Homo sapiens PDK2, [Pyruvate dehydrogenase (acetyl-transferring)] kinase isozyme 2, mitochondrial

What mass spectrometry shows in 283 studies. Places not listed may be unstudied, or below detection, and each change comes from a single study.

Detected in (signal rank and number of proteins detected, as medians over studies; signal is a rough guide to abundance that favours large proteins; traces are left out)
occipital artery	#740 of 4200 (1 study)
left ventricle myocardium	#610 of 2700 (2 studies, 460 to 770)
right ventricle myocardium	#720 of 2600 (1 study)
kidney tubulointerstitium	#1200 of 6800 (1 study)
left ventricle	#1000 of 5000 (5 studies, 1000 to 1900)
myocardium	#800 of 2800 (1 study)
temporal artery	#1100 of 4200 (1 study)
soleus muscle	#1100 of 4700 (2 studies, 840 to 1400)
interventricular septum	#1200 of 5400 (1 study)
left atrium	#1300 of 5300 (1 study)
right atrium	#1400 of 5200 (2 studies, 1300 to 1600)
right atrial appendage	#1300 of 3900 (1 study)
heart left ventricle	#1100 of 3100 (5 studies, 600 to 1400)
premotor cortex	#1200 of 3700 (1 study)
kidney	#1300 of 3900 (5 studies, 1200 to 1600)
temporal cortex	#1500 of 4800 (2 studies, 1400 to 1500)
prefrontal cortex	#2000 of 8500 (1 study)
dentate gyrus	#1500 of 4900 (1 study)
cerebral cortex	#1600 of 5500 (5 studies, 1300 to 1900)
heart	#1400 of 3500 (4 studies, 760 to 1600)
skeletal muscle fibers	#1200 of 2400 (4 studies, 770 to 1400)
kidney cortex	#1700 of 4600 (2 studies, 1300 to 2100)
white matter	#2100 of 6900 (1 study)
kidney tubules	#1800 of 5000 (1 study)
type 2 skeletal muscle fibers	#1200 of 1900 (1 study)
substantia nigra	#1900 of 5000 (2 studies, 1500 to 2300)
jejunal enterocytes	#2100 of 6200 (1 study)
type 1 skeletal muscle fibers	#1200 of 1900 (1 study)
skeletal muscle	#1600 of 3100 (8 studies, middle half 1200 to 1900)
cerebellum	#1800 of 3700 (4 studies, 1600 to 2300)
dorsolateral prefrontal cortex	#1600 of 2800 (1 study)
iPSC-derived cardiomyocytes	#2400 of 6300 (4 studies, 1700 to 6000)
colorectal tumor	#3000 of 10000 (1 study)
cardiac organoids	#2200 of 5200 (2 studies, 1400 to 3000)
left atrial appendage	#1400 of 2200 (1 study)
germinal vesicle oocytes	#2400 of 6000 (1 study)
frontal cortex	#1900 of 3900 (4 studies, 1800 to 2200)
parietal cortex	#1900 of 3700 (1 study)
middle temporal gyrus	#1800 of 3200 (1 study)
pheochromocytoma cells	#2000 of 3600 (1 study)
cardiac microtissue	#1900 of 3300 (1 study)
sensorimotor cortex	#1900 of 3200 (1 study)
muscle-tendon tissue	#1900 of 3000 (1 study)
entorhinal cortex	#2400 of 4800 (1 study)
thoracic aorta	#2800 of 6800 (1 study)
hippocampus	#2200 of 4200 (3 studies, 2200 to 2600)
D283 Med cells	#3400 of 9600 (1 study)
occipital cortex	#2200 of 3800 (1 study)
CA1 region of hippocampus	#2600 of 5300 (1 study)
IMR-90 cells	#3100 of 7500 (1 study)
Purkinje cells	#2100 of 3400 (1 study)
colon goblet cells	#3000 of 6800 (1 study)
brain	#2500 of 4700 (3 studies, 610 to 3100)
skin tumor	#3000 of 6500 (1 study)
medulloblastoma	#3400 of 8200 (1 study)
jejunal mucosa	#3000 of 6400 (1 study)
adrenal gland	#3100 of 6900 (2 studies, 2800 to 3500)
paraganglioma	#2200 of 3500 (1 study)
medulloblastoma tumor	#3400 of 8300 (1 study)
Merkel cell carcinoma xenograft tumor (Homo sapiens with Mus musculus)	#3900 of 11000 (1 study)
head and neck squamous cell carcinoma tumor	#3700 of 9200 (1 study)
MAST109 cells	#3600 of 8700 (1 study)
motor cortex	#2100 of 3000 (1 study)
exocrine pancreas	#2900 of 5800 (2 studies, 2700 to 3200)
valve interstitial cells	#3400 of 7600 (1 study)
PEO1 cells	#3100 of 6300 (1 study)
hepatocytes	#2800 of 5100 (3 studies, 2700 to 2800)
pancreatic islets	#2700 of 4700 (1 study)
MFM223 and MDA-MB-231 cells	#3300 of 6900 (1 study)
proximal tubular epithelial cells	#3100 of 6400 (1 study)
subcutaneous adipose tissue	#2700 of 4800 (2 studies, 1900 to 3500)
iPSC-derived astrocytes	#3100 of 6000 (2 studies, 2700 to 3600)
cultured adipocytes	#3200 of 6000 (1 study)
craniopharyngioma	#3000 of 5300 (1 study)
KCNR cells	#3800 of 8700 (1 study)
BT-474 cells	#3700 of 7700 (2 studies, 3200 to 4300)
GSC456 glioblastoma stem cells	#3600 of 7000 (1 study)
temporal lobe	#2600 of 3800 (1 study)
retinal pigment epithelium	#3600 of 7100 (1 study)
liver	#3000 of 4900 (9 studies, middle half 2700 to 3600)
differentiated neural progenitor cells	#3300 of 5900 (1 study)
colorectal adenoma	#3400 of 6300 (2 studies, 3300 to 3500)
Mast97 cells	#4100 of 8700 (1 study)
bone marrow plasma cells	#3400 of 5900 (1 study)
HEK293T cells (Homo sapiens with Severe acute respiratory syndrome coronavirus 2)	#3200 of 5200 (1 study)
MM.1S cells	#3800 of 7600 (2 studies, 3800 to 3900)
mammary xenograft tumor (Homo sapiens with Mus musculus)	#4000 of 8100 (1 study)
U2OS cells	#4000 of 8300 (4 studies, 3300 to 6800)
primary hepatocytes	#3300 of 5400 (2 studies, 2700 to 3900)
MEG-01 cells	#3900 of 7300 (2 studies, 3300 to 4500)
pancreas	#3400 of 5500 (2 studies, 2700 to 4000)
ARPE-19 cells	#3700 of 6600 (2 studies, 3100 to 4300)
colon cancer cells	#3600 of 6100 (1 study)
perirhinal cortex	#3200 of 4900 (1 study)
pancreatic cancer cells	#3700 of 6300 (1 study)
LS174T cells	#3600 of 6000 (1 study)
mobilized peripheral blood CD34+ cells	#4300 of 8300 (1 study)
AsPC-1 cells	#3800 of 6700 (1 study)
prostate cancer organoids	#4000 of 7100 (1 study)
iPSC-derived neurons	#4300 of 8100 (3 studies, 4100 to 5500)
HEK293T cells	#4300 of 8000 (10 studies, middle half 4000 to 5200)
kidney tubular epithelial cells	#4700 of 9200 (1 study)
MDA-MB-231 cells	#4700 of 9300 (4 studies, 4300 to 6200)
fibroblasts (Homo sapiens with Human betaherpesvirus 5)	#4100 of 6900 (1 study)
NCI-H929 cells	#4500 of 8500 (1 study)
testis	#3900 of 5700 (1 study)
prostate cancer cells	#5100 of 9600 (1 study)
SW480 cells	#4800 of 8500 (1 study)
exocrine pancreas parenchyma	#4000 of 5900 (1 study)
memory T cells	#3900 of 5500 (1 study)
LS1034 cells	#4600 of 7900 (1 study)
HepG2 cells	#4300 of 6700 (3 studies, 2400 to 4400)
leukemic stem/progenitor cells	#4700 of 7800 (1 study)
LX-2 cells	#4500 of 7300 (2 studies)
KYSE-270 cells	#4800 of 8300 (1 study)
LS180 cells	#5500 of 11000 (1 study)
LP-1 cells	#4800 of 8100 (1 study)
intestinal organoid monolayers (Homo sapiens with microbial community)	#4300 of 6300 (1 study)
AML cells	#4200 of 6000 (1 study)
Flp-In T-REx 293 cells	#4900 of 8300 (1 study)
HMC3 cells	#4800 of 8100 (2 studies, 4200 to 5400)
GP2d cells	#4400 of 6700 (1 study)
QBI-293 cells	#4500 of 7000 (1 study)
cancer cell lines	#4400 of 6600 (1 study)
SH-SY5Y cells	#5300 of 9400 (3 studies, 4800 to 6300)
CD4+ T cells	#4800 of 7700 (1 study)
induced pluripotent stem cells	#5200 of 8800 (4 studies, 4500 to 6300)
cancer-associated fibroblasts	#4400 of 6400 (1 study)
PC-3 cells	#4800 of 7500 (5 studies, 3300 to 5800)
iPSC-derived neural cells	#5100 of 8300 (1 study)
iPSC-derived retinal pigment epithelium	#5000 of 7600 (1 study)
HCT116 cells	#5300 of 8700 (5 studies, 1800 to 6200)
T47D cells	#4800 of 6900 (1 study)
HEK293 cells	#5000 of 7500 (11 studies, middle half 3400 to 5300)
neural stem cells	#5300 of 8400 (2 studies, 4500 to 6100)
A549 cells	#5200 of 8100 (3 studies, 3000 to 5300)
cerebral organoids	#5100 of 7800 (1 study)
SK-MEL-28 cells	#6100 of 11000 (1 study)
CD34+ hematopoietic stem/progenitor cells	#4900 of 7000 (1 study)
LPS141 cells	#5300 of 8200 (1 study)
embryonic stem cells	#5400 of 8300 (2 studies, 4300 to 6400)
OPM-2 cells	#5300 of 8100 (1 study)
NCI-H1975 cells	#5300 of 7900 (1 study)
SU.86.86 cells	#5300 of 7900 (1 study)
MCF7 cells	#5300 of 8000 (5 studies, 3900 to 5800)
embryoid bodies	#5800 of 9500 (1 study)
colon organoids	#5200 of 7400 (1 study)
iPSC-derived astrocytes (Homo sapiens with JC polyomavirus)	#5300 of 7600 (1 study)
COR-L24 cells	#5600 of 8500 (1 study)
A431 cells	#5500 of 7900 (1 study)
HMy2.C1R cells	#5400 of 7700 (1 study)
OVCAR-3 cells	#5700 of 8700 (2 studies, 4600 to 6900)
1321N1 cells	#6500 of 11000 (1 study)
blood outgrowth endothelial cells	#5800 of 8300 (1 study)
iPSC-derived macrophages	#6100 of 9100 (1 study)
T-REx-293 cells	#6000 of 8900 (1 study)
lung	#6300 of 9800 (2 studies, 5700 to 7000)
ovarian tumor	#6100 of 8900 (1 study)
Huh7 cells	#6500 of 9800 (3 studies, 2700 to 7300)
NCI-H660 cells	#6600 of 9500 (1 study)
MDA-MB-468 cells	#7400 of 11000 (1 study)

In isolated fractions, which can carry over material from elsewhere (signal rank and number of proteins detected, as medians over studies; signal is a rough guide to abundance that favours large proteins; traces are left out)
retinal pigment epithelium, mitochondria-enriched fraction	#940 of 4100 (1 study)
cerebral cortex, synaptoneurosomes	#1200 of 5400 (1 study)

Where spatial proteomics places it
mitochondrion	NCI-H1975 cells, NCI-H2009 cells, Flp-In 293 cells, MRC-5 cells, U2OS cells, liver, HEK293 cells
mitochondrial matrix	HEK293 cells, HCC827 cells, NCI-H322 cells, U251 cells

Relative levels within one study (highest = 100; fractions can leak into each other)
biliary tract cancer cell lines 100, soft tissue cancer cell lines 64, endometrium cancer cell lines 52, prostate cancer cell lines 44, down to haematopoietic and lymphoid cancer cell lines 22
HCC1419 cells 100, T47D cells 49, SUM149PT cells 41, MDA-MB-157 cells 40, down to CAL-51 cells 25
Kasumi-10 cells 100, COG-LL-394h cells 81, COG-LL-402h cells 70, MOLT-13 cells 68, down to HPB-ALL cells 20
fractions of MDA-MB-231 cells: motile vesicles 100, blebbisomes 47, large extracellular vesicles 7, small extracellular vesicles 5

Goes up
directed maturation protocol vs serum-free protocol [human pluripotent stem cell-derived cardiac organoids]: 1.6× (n=4)
rosiglitazone vs solvent control [adipocytes differentiated in culture from stromal vascular fraction cells of human subcutaneous adipose tissue]: 13× (n=7)
doxycycline-induced EWSR1-FLI1 knockdown vs untreated [human EW-7 Ewing sarcoma cells with doxycycline-inducible EWSR1-FLI1 shRNA]: 1.7× (n=3)
5 µM FRB44 vs untreated [patient-derived GNS166 glioma stem cells cultured as adherent neural stem cell cultures]: 2.2× (n=4)
5 µM FRB56 vs untreated [patient-derived GNS166 glioma stem cells cultured as adherent neural stem cell cultures]: 2× (n=4)
ATPAF1, ATPAF2 and FMC1 triple knockout vs wild type [mitoplasts from human HEK293 cells]: 1.5× (n=2)
chronic heat stress 39 °C for 1 day vs 37 °C, wild type [human HEK293T cells]: 2.7× (n=3)
chronic heat stress 39 °C for 4 days vs 37 °C, wild type [human HEK293T cells]: 2.7× (n=3)
chronic heat stress 39 °C for 4 days vs 37 °C, Hsp90α knockout [human HEK293T cells]: 1.6× (n=3)
MG132 (from 2 h after infection) vs no MG132, in vaccinia virus infection at 12 h [human HFFF-TERT fibroblasts]: 1.5× (n=3)
replicative senescent vs proliferative, both ATP-supplemented [NP-40-insoluble fraction of human IMR90 lung fibroblasts]: 1.6× (n=4)
DMAG-17 (3 days) vs untreated [proliferative early-passage human IMR90 lung fibroblasts]: 1.7× (n=3)
serum starvation (0.01% FBS, 1 day) vs complete medium [proliferative early-passage human IMR90 lung fibroblasts]: 2× (n=3)
day 2 vs day 0 of neuronal differentiation [H9 human embryonic stem cells differentiating into induced neurons by NGN2 induction]: 1.5× (n=2)
day 4 vs day 0 of neuronal differentiation [H9 human embryonic stem cells differentiating into induced neurons by NGN2 induction]: 1.4× (n=2)
day 10 vs day 0 of neuronal differentiation [H9 human embryonic stem cells differentiating into induced neurons by NGN2 induction]: 1.3× (n=2)
ATG12 knockout vs wild type [day-12 induced neurons derived from human H9 embryonic stem cells]: 1.5× (n=3)
day 7 of neuronal induction vs undifferentiated iPSCs [human iPSC-derived cells carrying doxycycline-inducible NGN2, cultured feeder-free]: 1.7× (n=3)
day 14 of neuronal induction vs undifferentiated iPSCs [human iPSC-derived cells carrying doxycycline-inducible NGN2, cultured feeder-free]: 1.8× (n=3)
day 60 vs day 5 of maturation, wild type [human iPSC-derived cardiomyocytes]: 11× (n=3)
day 60 vs day 5 of maturation, cTnC D65A mutant [human iPSC-derived cardiomyocytes]: 9× (n=3)
day 3 vs day 0 of doxycycline-induced NGN3 differentiation [human NGN3-inducible iPSC-derived neurons (NGN3m line) differentiated in culture]: quantified only in Day 3 (n=3)
day 5 vs day 0 of doxycycline-induced NGN3 differentiation [human NGN3-inducible iPSC-derived neurons (NGN3m line) differentiated in culture]: quantified only in Day 5 (n=3)
day 11 of differentiation vs day 0 iPSCs [human Ff-I01 iPSCs differentiated into hepatocyte-like cells in 2D culture]: 2× (n=3)
day 13 of differentiation vs day 0 iPSCs [human Ff-I01 iPSCs differentiated into hepatocyte-like cells in 2D culture]: 5.4× (n=3)
day 17 of differentiation vs day 0 iPSCs [human Ff-I01 iPSCs differentiated into hepatocyte-like cells in 2D culture]: 4.1× (n=2)
day 21 of differentiation vs day 0 iPSCs [human Ff-I01 iPSCs differentiated into hepatocyte-like cells in 2D culture]: 2.4× (n=3)
apical-out suspension culture vs Matrigel culture, both in differentiation medium for 6 days [human jejunal enteroids derived from adult stem cells]: 1.9× (n=4)
LNCaP prostate cancer cells vs benign RWPE-1 cells, both in MEM [human LNCaP prostate cancer cells vs human RWPE-1 benign prostate epithelial cells]: 2.1× (n=3)
palbociclib (7 days) vs DMSO, in serum-containing medium [human MDA-MB-231 breast cancer cells]: 1.3× (n=2)
ALKAL2 with lorlatinib vs ALKAL2 alone, 24 h [human NB1 neuroblastoma cells]: 2.2× (n=2)
5 uM brequinar (24 h) vs DMSO [human PaTu-8902 pancreatic cancer cells]: 1.5× (n=3)
500 nM brequinar (24 h) vs DMSO [human PaTu-8988T pancreatic cancer cells]: 1.3× (n=3)
5 uM brequinar (24 h) vs DMSO [human PaTu-8988T pancreatic cancer cells]: 1.8× (n=3)
PC3 prostate cancer cells vs benign RWPE-1 cells, both in MEM [human PC3 prostate cancer cells vs human RWPE-1 benign prostate epithelial cells]: 1.9× (n=3)
rosiglitazone vs DMSO (8 days) [in vitro differentiated human SGBS adipocytes]: 1.5× (n=3)
differentiated vs undifferentiated, wild type [human SH-SY5Y neuroblastoma cells]: 3.5× (n=3)
differentiation for 10 days vs undifferentiated, wild type [human SH-SY5Y neuroblastoma cells]: 1.9× (n=3)
long-term endurance training vs untrained, in men [vastus lateralis skeletal muscle of adult men]: 1.4× (n=9)
long-term endurance training vs untrained, in women [vastus lateralis skeletal muscle of adult women]: 1.4× (n=8)
Pladienolide B (1.5 nM, 48 h) vs untreated [human SW620 colorectal adenocarcinoma cells]: 1.5× (n=3)
oscillatory shear stress vs static [human umbilical vein endothelial cells (HUVEC) cultured under flow or static conditions]: 2× (n=4)

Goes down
influenza A virus infection (18 h) vs mock [human A549 cells]: 1.5× (n=3)
LPS (24 h) vs untreated [differentiated polarized monolayers of human ARPE-19 cells]: 1.4× (n=3)
EBV infection (2 days) vs uninfected [primary B cells isolated from human peripheral blood and cultured]: 2.2× (n=3)
EBV infection (4 days) vs uninfected [primary B cells isolated from human peripheral blood and cultured]: 2.1× (n=3)
EBV infection (7 days) vs uninfected [primary B cells isolated from human peripheral blood and cultured]: 2.7× (n=3)
EBV infection (14 days) vs uninfected [primary B cells isolated from human peripheral blood and cultured]: 2.7× (n=3)
EBV infection (28 days) vs uninfected [primary B cells isolated from human peripheral blood and cultured]: 3.2× (n=3)
triple-negative breast tumor vs matched adjacent non-tumor tissue [surgically resected breast tissue from patients with triple-negative breast cancer]: 2.1× (n=9)
20 µM E2 vs untreated [human BT474 breast cancer cells]: 1.6× (n=4)
SARS-CoV-2 infection (24 h) vs mock [human Calu-3 cells]: 1.3× (n=3)
neoplastic parenchyma vs histologically healthy acinar parenchyma [microdissected parenchymal regions of pancreas from pancreatic ductal adenocarcinoma patients]: 2.1× (n=9)
BI03058451 (1 µM, 24 h) vs DMSO [human HEK293 cells]: 1.7× (n=3)
cycloheximide (100 µg/ml, 24 h) vs DMSO [human HEK293 cells]: 1.7× (n=3)
CC-885 (1 µM, 24 h) vs DMSO [human HEK293 cells]: 1.7× (n=3)
hypoxia (1% O2, 1 week) vs normoxia (21% O2) [human HEK293 wild-type cells]: 1.8× (n=3)
doxycycline-induced SPG7 E409Q vs uninduced (DMSO) [human HEK cells with inducible His-tagged SPG7]: 2× (n=5)
narciclasine (24 h) vs DMSO [human HMC3 microglial cells]: 1.8× (n=3)
long-term estrogen-deprived (LTED) vs parental, both serum-starved and unstimulated [human MCF7 breast cancer cells]: 1.7× (n=3)
tamoxifen-resistant (TAMR) vs parental, both serum-starved and unstimulated [human MCF7 breast cancer cells]: 2.2× (n=3)
long-term estrogen deprivation vs parental regular medium [human MCF7 breast cancer cells]: 1.6× (n=3)
WEHI-092 (6 h) vs DMSO [human MDA-MB-231 breast cancer cells]: 3.7× (n=5)
compound T (48 h) vs DMSO [human PC3 cells]: 1.8× (n=3)
48 h after enzymatic dissociation vs undissociated monolayer [human induced pluripotent stem cell-derived retinal pigment epithelium monolayers]: 1.4× (n=3)
VZV infection (48 h) vs uninfected [human SK-N-BE2 neuroblastoma cells]: 1.8× (n=12)
SW620 vs SW480 cells [human SW620 colorectal adenocarcinoma cells vs human SW480 colorectal adenocarcinoma cells]: 1.6× (n=3)

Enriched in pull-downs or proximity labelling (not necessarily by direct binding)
GTPBP8 S124A-BirA* vs mitochondrial targeting sequence-BirA* control [streptavidin pull-downs of biotinylated proteins from mitochondria of human HEK293 Flp-In T-REx cells expressing BirA* fusions]: 2.5× (n=3)
anti-SSBP1 antibody vs control IgG [antibody-guided proximity-labeling pull-downs from human HEK293T cells]: quantified only in SSBP1 antibody (n=3)
HA-FBXO31(ΔF-box, D334N) pull-down vs no-bait control, untreated cells [anti-HA pull-downs from FBXO31-knockout human HEK293T cells expressing HA-FBXO31(ΔF-box, D334N) vs FBXO31-knockout human HEK293T cells without HA-tagged bait, anti-HA pull-downs]: quantified only in D334N IP (n=3)
AFG3L2-His pull-down vs cells without His-tagged bait [anti-His pull-downs from human HEK293T Flp-In T-REx cells after DSP cross-linking and digitonin lysis]: 2.2× (n=4)

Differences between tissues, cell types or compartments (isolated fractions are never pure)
density fraction 7 (mitochondria-enriched EVs) vs fraction 4 (endo-lysosomal-enriched EVs) [extracellular vesicles isolated by density gradient from postmortem brain tissue of individuals with Alzheimer's disease]: 4.2× higher (n=8)
density fraction 8 vs fraction 1 [extracellular vesicles isolated by density gradient from postmortem brain tissue of individuals with Alzheimer's disease]: 4.1× higher (n=5)
membrane/organelle fraction vs cytosol, resting cells [Homo sapiens CD4+ T cells]: 4.8× higher (n=3)
MoVes vs small EVs [extracellular vesicles from human MDA-MB-231 breast cancer cells]: 18× higher (n=3)
islets vs exocrine tissue, non-pregnant [Homo sapiens]: 2× lower (n=6)
type II vs type I fibers, before training [Homo sapiens skeletal muscle]: 1.6× lower (n=12)
white matter vs cortex in control brain [laser-microdissected formalin-fixed post-mortem human brain tissue]: 3× lower (n=3)

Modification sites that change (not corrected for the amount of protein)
Y374 phosphotyrosine (Q15119): CRP-XL (10 µg/ml, 5 min) vs resting [washed blood platelets from healthy adult volunteers]: 1.4× lower (n=5)